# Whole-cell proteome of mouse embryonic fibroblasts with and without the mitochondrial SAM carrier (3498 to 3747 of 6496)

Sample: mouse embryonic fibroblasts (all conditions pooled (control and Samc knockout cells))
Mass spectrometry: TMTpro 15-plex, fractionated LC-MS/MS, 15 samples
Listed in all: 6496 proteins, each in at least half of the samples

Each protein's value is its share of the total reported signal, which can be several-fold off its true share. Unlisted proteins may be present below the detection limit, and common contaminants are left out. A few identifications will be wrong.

DET1- and DDB1-associated protein 1 (Dda1): 62 ppm; Protein TASOR (Tasor): 62 ppm; Maleylacetoacetate isomerase (Gstz1): 62 ppm; Torsin-1B (Tor1b): 62 ppm; Latent-transforming growth factor beta-binding protein 3 (Ltbp3): 62 ppm; Cyclin-K (Ccnk): 62 ppm; Interferon-induced transmembrane protein 3 (Ifitm3): 62 ppm; Survival of motor neuron-related-splicing factor 30 (Smndc1): 62 ppm; Pre-mRNA-splicing factor 38A (Prpf38a): 62 ppm; Phosphatidylserine lipase ABHD16A (Abhd16a): 62 ppm; 4'-phosphopantetheine phosphatase (Pank4): 62 ppm; Mitochondrial import inner membrane translocase subunit TIM16 (Pam16): 62 ppm; TAF15 RNA polymerase II, TATA box binding protein (TBP)-associated factor (Taf15): 62 ppm; Microtubule cross-linking factor 2 (Mtcl2): 62 ppm; Protein FAM177A1 (Fam177a1): 61 ppm; N-acylneuraminate cytidylyltransferase (Cmas): 61 ppm; Rab proteins geranylgeranyltransferase component A 1 (Chm): 61 ppm.
Bifunctional arginine demethylase and lysyl-hydroxylase JMJD6 (Jmjd6): 61 ppm; NADPH:adrenodoxin oxidoreductase, mitochondrial (Fdxr): 61 ppm; N-acetylglucosamine-6-phosphate deacetylase (Amdhd2): 61 ppm; Sorting nexin-30 (Snx30): 61 ppm; Peptidyl-prolyl cis-trans isomerase C (Ppic): 61 ppm; Ryanodine receptor 3 (Ryr3): 61 ppm; Zinc finger matrin-type protein 2 (Zmat2): 61 ppm; Importin subunit alpha-4 (Kpna3): 61 ppm; Zinc finger CCCH type-containing 7 A (Zc3h7a): 61 ppm; ATP synthase F(1) complex subunit delta, mitochondrial (Atp5f1d): 61 ppm; Homer protein homolog 3 (Homer3): 61 ppm; Cell death regulator Aven (Aven): 61 ppm; Rho guanine nucleotide exchange factor 25 (Arhgef25): 61 ppm; Zinc-regulated GTPase metalloprotein activator 1 (Zng1): 61 ppm; Beta-1,4-galactosyltransferase 1 (B4galt1): 61 ppm; Gamma-tubulin complex component 4 (Tubgcp4): 61 ppm; Tumor necrosis factor receptor superfamily member 10B (Tnfrsf10b): 61 ppm.
Glypican-4 (Gpc4): 61 ppm; Protein KTI12 homolog (Kti12): 61 ppm; NADH dehydrogenase [ubiquinone] 1 alpha subcomplex subunit 7 (Ndufa7): 61 ppm; U3 small nucleolar RNA-interacting protein 2 (Rrp9): 61 ppm; Roquin-1 (Rc3h1): 61 ppm; Sister chromatid cohesion protein DCC1 (DSCC1): 61 ppm; Zinc finger SWIM domain-containing protein 8 (Zswim8): 61 ppm; E3 ubiquitin-protein transferase MAEA (Maea): 61 ppm; 3-keto-steroid reductase/17-beta-hydroxysteroid dehydrogenase 7 (Hsd17b7): 61 ppm; Mitochondrial intermediate peptidase (Mipep): 61 ppm; E3 ubiquitin-protein ligase MIB1 (Mib1): 61 ppm; Protein XRP2 (Rp2): 61 ppm; Protein FAM76B (Fam76b): 61 ppm; Vacuolar-sorting protein SNF8 (Snf8): 61 ppm; Sodium-coupled neutral amino acid transporter 4 (Slc38a4): 61 ppm; Uncharacterized protein C6orf47 homolog (D17h6s53e): 61 ppm; Leucine-rich repeat flightless-interacting protein 2 (Lrrfip2): 61 ppm.
NADH dehydrogenase [ubiquinone] 1 alpha subcomplex subunit 2 (Ndufa2): 61 ppm; Cyclin-dependent kinase 17 (Cdk17): 60 ppm; TOX high mobility group box family member 4 (Tox4): 60 ppm; Guanine nucleotide-binding protein G(I)/G(S)/G(O) subunit gamma-5 (Gng5): 60 ppm; RNA-binding protein 42 (Rbm42): 60 ppm; Coiled-coil domain-containing protein 9 (Ccdc9): 60 ppm; Transcription factor Gibbin (Ahdc1): 60 ppm; Golgi phosphoprotein 3 (Golph3): 60 ppm; Exosome complex component RRP4 (Exosc2): 60 ppm; ADP-ribose glycohydrolase OARD1 (Oard1): 60 ppm; Ribose-5-phosphate isomerase (Rpia): 60 ppm; BRCA1-associated protein (Brap): 60 ppm; Ubiquitin-conjugating enzyme E2 R2 (Ube2r2): 60 ppm; Ras-related protein Rab-21 (Rab21): 60 ppm; Serine/threonine-protein kinase ATR (Atr): 60 ppm; Cytoplasmic protein NCK2 (Nck2): 60 ppm; Pyrroline-5-carboxylate reductase 1, mitochondrial (Pycr1): 60 ppm.
RNA-binding protein 5 (Rbm5): 60 ppm; Peroxisomal biogenesis factor 19 (Pex19): 60 ppm; Cytochrome b-c1 complex subunit 6, mitochondrial (Uqcrh): 60 ppm; Myocardin-related transcription factor B (Mrtfb): 60 ppm; Nucleoside diphosphate kinase homolog 7 (Nme7): 60 ppm; Holliday junction recognition protein (Hjurp): 60 ppm; 2-iminobutanoate/2-iminopropanoate deaminase (Rida): 60 ppm; Arginine/serine-rich coiled-coil protein 2 (Rsrc2): 60 ppm; Probable arginine--tRNA ligase, mitochondrial (Rars2): 60 ppm; Retinoblastoma-binding protein 5 (Rbbp5): 60 ppm; Abasic site processing protein HMCES (Hmces): 60 ppm; Ribosomal protein S6 kinase alpha-4 (Rps6ka4): 60 ppm; SH3 and PX domain-containing protein 2A (Sh3pxd2a): 59 ppm; Calcium uptake protein 1, mitochondrial (Micu1): 59 ppm; ARF GTPase-activating protein GIT1 (Git1): 59 ppm; Bifunctional coenzyme A synthase (Coasy): 59 ppm; F-box/WD repeat-containing protein 8 (Fbxw8): 59 ppm.
Protein PAT1 homolog 1 (Patl1): 59 ppm; Polypeptide N-acetylgalactosaminyltransferase 1 (Galnt1): 59 ppm; Isoamyl acetate-hydrolyzing esterase 1 homolog (Iah1): 59 ppm; Spliceosome-associated protein CWC27 homolog (Cwc27): 59 ppm; Pleckstrin homology domain-containing family H member 2 (Plekhh2): 59 ppm; Protein HGH1 homolog (Hgh1): 59 ppm; Mitochondrial pyruvate carrier 2 (Mpc2/Znf142): 59 ppm; Non-structural maintenance of chromosomes element 1 homolog (Nsmce1): 59 ppm; FMR1-interacting protein NUFIP1 (Nufip1): 59 ppm; Origin recognition complex subunit 1 (Orc1): 59 ppm; Receptor-type tyrosine-protein phosphatase kappa (Ptprk): 59 ppm; Focadhesin (Focad): 59 ppm; Retinol dehydrogenase 11 (Rdh11): 59 ppm; Interferon-inducible double-stranded RNA-dependent protein kinase activator A (Prkra): 59 ppm; Integrator complex subunit 5 (Ints5): 59 ppm; Vacuolar protein sorting-associated protein 4A (Vps4a): 59 ppm; E3 ubiquitin-protein ligase HERC2 (Herc2): 59 ppm.
c-Myc-binding protein (Mycbp): 59 ppm; Armadillo repeat-containing X-linked protein 3 (Armcx3): 59 ppm; TGF-beta-activated kinase 1 and MAP3K7-binding protein 1 (Tab1): 59 ppm; Transcription factor E3 (Tfe3): 59 ppm; Small ribosomal subunit protein mS23 (Mrps23): 59 ppm; Transcription initiation factor TFIID subunit 9 (Taf9): 58 ppm; Migration and invasion enhancer 1 (Mien1): 58 ppm; Transducin beta-like protein 2 (Tbl2): 58 ppm; Vesicle-associated membrane protein 8 (Vamp8): 58 ppm; Telomeric repeat-binding factor 2-interacting protein 1 (Terf2ip): 58 ppm; Chloride channel CLIC-like protein 1 (Clcc1): 58 ppm; Coiled-coil domain-containing protein 137 (Ccdc137): 58 ppm; Ubiquitin-conjugating enzyme E2 G2 (Ube2g2): 58 ppm; Carbonyl reductase [NADPH] 3 (Cbr3): 58 ppm; Caveolin-2 (Cav2): 58 ppm; Cold-inducible RNA-binding protein (Cirbp): 58 ppm; Bifunctional UDP-N-acetylglucosamine 2-epimerase/N-acetylmannosamine kinase (Gne): 58 ppm.
Immediate early response 3-interacting protein 1 (Ier3ip1): 58 ppm; Small ribosomal subunit protein uS15m (Mrps15): 58 ppm; Iron-sulfur cluster assembly 2 homolog, mitochondrial (Isca2): 58 ppm; Transcriptional repressor protein YY1 (Yy1/Yy2): 58 ppm; MAGUK p55 subfamily member 2 (Mpp2): 58 ppm; Disabled homolog 2 (Dab2): 58 ppm; Alpha-N-acetylglucosaminidase (Naglu): 58 ppm; Autophagy protein 5 (Atg5): 58 ppm; Origin recognition complex subunit 3 (Orc3): 58 ppm; E3 ubiquitin-protein ligase TTC3 (Ttc3): 58 ppm; LEM domain-containing protein 2 (Lemd2): 58 ppm; NADH dehydrogenase [ubiquinone] 1 beta subcomplex subunit 9 (Ndufb9): 58 ppm; Transcriptional repressor NF-X1 (Nfx1): 58 ppm; F-box only protein 30 (Fbxo30): 58 ppm; Exopolyphosphatase PRUNE1 (Prune1): 58 ppm; Kinesin-like protein KIF22 (Kif22): 58 ppm; Zinc finger protein 281 (Znf281): 57 ppm.
Fos-related antigen 2 (Fosl2): 57 ppm; General transcription factor 3C polypeptide 4 (Gtf3c4): 57 ppm; DnaJ homolog subfamily C member 25 (Dnajc25): 57 ppm; UBX domain-containing protein 6 (Ubxn6): 57 ppm; DnaJ homolog subfamily C member 21 (Dnajc21): 57 ppm; Aftiphilin (Aftph): 57 ppm; Tubulin alpha-1C chain (Tuba1c): 57 ppm; Vesicle-associated membrane protein 7 (Vamp7): 57 ppm; WASH complex subunit 1 (Washc1): 57 ppm; NAD-dependent protein deacetylase sirtuin-1 (Sirt1): 57 ppm; Centrin-2 (Cetn2): 57 ppm; Centrin-3 (Cetn3): 57 ppm; Protein Dr1 (Dr1): 57 ppm; SRSF protein kinase 1 (Srpk1): 57 ppm; Nucleoporin Nup43 (Nup43): 57 ppm; Propionyl-CoA carboxylase beta chain, mitochondrial (Pccb): 57 ppm; Large ribosomal subunit protein mL39 (Mrpl39): 57 ppm.
Serine palmitoyltransferase 1 (Sptlc1): 57 ppm; Polycomb group RING finger protein 2 (Pcgf2): 57 ppm; Ras-related protein Rab-8B (Rab8b): 57 ppm; Caveolae-associated protein 3 (Cavin3): 57 ppm; Golgin subfamily A member 7 (Golga7): 57 ppm; Tyrosyl-DNA phosphodiesterase 1 (Tdp1): 57 ppm; NADH dehydrogenase [ubiquinone] 1 beta subcomplex subunit 7 (Ndufb7): 56 ppm; Lysine-rich nucleolar protein 1 (Knop1): 56 ppm; Transmembrane protein 33 (Tmem33): 56 ppm; Prefoldin subunit 4 (Pfdn4): 56 ppm; NADH dehydrogenase [ubiquinone] 1 alpha subcomplex subunit 10, mitochondrial (Ndufa10): 56 ppm; Serine/threonine-protein kinase LATS1 (Lats1): 56 ppm; Oxoglutarate dehydrogenase-like (Ogdhl): 56 ppm; Flavin reductase (NADPH) (Blvrb): 56 ppm; Peptidyl-prolyl cis-trans isomerase FKBP7 (Fkbp7): 56 ppm; Carnitine O-acetyltransferase (Crat): 56 ppm; E3 ubiquitin-protein ligase RNF14 (Rnf14): 56 ppm.
RNA-binding protein 4 (Rbm4): 56 ppm; Fatty acid CoA ligase Acsl3 (Acsl3): 56 ppm; tRNA (cytidine(32)/guanosine(34)-2'-O)-methyltransferase (Ftsj1): 56 ppm; Death domain-containing membrane protein NRADD (Nradd): 56 ppm; Ubiquitin carboxyl-terminal hydrolase 36 (Usp36): 56 ppm; Serine/threonine-protein kinase greatwall (Mastl): 56 ppm; Survival motor neuron protein (Smn1): 56 ppm; CCR4-NOT transcription complex subunit 10 (Cnot10): 56 ppm; Ras-related protein Rab-32 (Rab32): 56 ppm; Nuclear respiratory factor 1 (Nrf1): 56 ppm; DIS3-like exonuclease 2 (Dis3l2): 56 ppm; Leukocyte surface antigen CD47 (Cd47): 56 ppm; RILP-like protein 1 (Rilpl1): 56 ppm; Small ribosomal subunit protein uS2m (Mrps2): 56 ppm; Carnitine O-palmitoyltransferase 1, liver isoform (Cpt1a): 56 ppm; Cytochrome b-c1 complex subunit 8 (Uqcrq): 56 ppm; Serine/threonine-protein phosphatase 2A 56 kDa regulatory subunit alpha isoform (Ppp2r5a): 56 ppm.
L-lactate dehydrogenase B chain (Ldhb): 56 ppm; Serum paraoxonase/arylesterase 2 (Pon2): 56 ppm; tRNA (guanine(26)-N(2))-dimethyltransferase (Trmt1): 56 ppm; YTH domain-containing protein 1 (Ythdc1): 56 ppm; V-type proton ATPase subunit G 1 (Atp6v1g1): 56 ppm; Palmitoyltransferase ZDHHC5 (Zdhhc5): 56 ppm; Periphilin-1 (Pphln1): 56 ppm; Testis-expressed protein 264 homolog (Tex264): 56 ppm; Magnesium-dependent phosphatase 1 (Mdp1): 56 ppm; Calcium-transporting ATPase type 2C member 1 (Atp2c1): 56 ppm; Caveolae-associated protein 4 (Cavin4): 56 ppm; Villin-like protein (Vill): 56 ppm; Large ribosomal subunit protein bL21m (Mrpl21): 56 ppm; Glucosamine-6-phosphate deaminase 2 (Gnpda2): 56 ppm; Long-chain fatty acid transport protein 3 (Slc27a3): 56 ppm; Protein archease (Zbtb8os): 56 ppm; Ceramide synthase 2 (Cers2): 55 ppm.
UDP-glucose 4-epimerase (Gale): 55 ppm; Mannose-1-phosphate guanylyltransferase regulatory subunit alpha (Gmppa): 55 ppm; Lon protease homolog 2, peroxisomal (Lonp2): 55 ppm; Hydroxysteroid dehydrogenase-like protein 2 (Hsdl2): 55 ppm; Titin (Ttn): 55 ppm; Cysteine-rich protein 1 (Crip1): 55 ppm; ADP-ribosylation factor-like protein 6 (Arl6): 55 ppm; FAD-linked sulfhydryl oxidase ALR (Gfer): 55 ppm; Volume-regulated anion channel subunit LRRC8A (Lrrc8a): 55 ppm; Paladin (Pald1): 55 ppm; HEAT repeat-containing protein 6 (Heatr6): 55 ppm; Lipid droplet-regulating VLDL assembly factor AUP1 (Aup1): 55 ppm; Transcription initiation factor TFIID subunit 2 (Taf2): 55 ppm; Ras-related protein Rab-3A (Rab3a): 55 ppm; G2/mitotic-specific cyclin-B1 (Ccnb1): 55 ppm; Reticulon-3 (Rtn3): 55 ppm; Transmembrane protein 263 (Tmem263): 55 ppm.
WAS/WASL-interacting protein family member 1 (Wipf1): 55 ppm; Centrosomal protein of 170 kDa protein B (Cep170b): 55 ppm; Protein tyrosine phosphatase type IVA 2 (Ptp4a2/Ptp4a1): 55 ppm; Extracellular matrix protein 1 (Ecm1): 55 ppm; Thioredoxin reductase 3 (Txnrd3): 55 ppm; EG627828 protein (Gm6793): 55 ppm; CD151 antigen (Cd151): 55 ppm; RelA-associated inhibitor (Ppp1r13l): 55 ppm; Integrator complex subunit 12 (Ints12): 55 ppm; Outer kinetochore KNL1 complex subunit KNL1 (Knl1): 55 ppm; Deoxynucleotidyltransferase terminal-interacting protein 1 (Dnttip1): 55 ppm; N-myc-interactor (Nmi): 55 ppm; GRB10-interacting GYF protein 1 (Gigyf1): 55 ppm; Protein ecdysoneless homolog (Ecd): 55 ppm; Vacuolar protein sorting-associated protein 41 homolog (Vps41): 55 ppm; Nuclear cap-binding protein subunit 3 (Ncbp3): 55 ppm; Polyglutamine-binding protein 1 (Pqbp1): 55 ppm.
Beta-1,3-glucosyltransferase (B3glct): 55 ppm; Mediator of RNA polymerase II transcription subunit 14 (Med14): 54 ppm; Dual specificity tyrosine-phosphorylation-regulated kinase 1A (Dyrk1a): 54 ppm; Tetratricopeptide repeat protein 5 (Ttc5): 54 ppm; Large ribosomal subunit protein uL11m (Mrpl11): 54 ppm; Glutathione S-transferase LANCL1 (Lancl1): 54 ppm; Receptor-interacting serine/threonine-protein kinase 2 (Ripk2): 54 ppm; Conserved oligomeric Golgi complex subunit 3 (Cog3): 54 ppm; Protein PALS1 (Pals1): 54 ppm; Vacuole membrane protein 1 (Vmp1): 54 ppm; MICAL-like protein 1 (Micall1): 54 ppm; WW domain-containing adapter protein with coiled-coil (Wac): 54 ppm.